== Electron transfer flavoprotein subunit alpha (C4B63_30g145) in Trypanosoma cruzi ==

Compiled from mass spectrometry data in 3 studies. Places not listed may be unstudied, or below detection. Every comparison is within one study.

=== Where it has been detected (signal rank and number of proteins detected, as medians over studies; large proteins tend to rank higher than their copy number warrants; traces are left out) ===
• cultured cells (Trypanosoma cruzi with Rattus norvegicus): #170 of 3100 (1 study)
• cultured cells: #400 of 3200 (1 study)
• trypomastigotes: #540 of 2300 (1 study)

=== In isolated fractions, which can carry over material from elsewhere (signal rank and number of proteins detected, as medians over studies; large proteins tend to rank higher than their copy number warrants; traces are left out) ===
• cultured cells, soluble fraction: #94 of 2000 (1 study)

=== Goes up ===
• Trypanosoma cruzi Sylvio X10 metacyclic trypomastigotes purified from culture vs Trypanosoma cruzi Sylvio X10 epimastigotes from axenic culture | metacyclic trypomastigotes vs epimastigotes | 2.2x (n=4)
• Trypanosoma cruzi Sylvio X10 amastigotes purified from infected H9-C2 cardiomyocyte cultures vs Trypanosoma cruzi Sylvio X10 epimastigotes from axenic culture | amastigotes vs epimastigotes | 2x (n=4)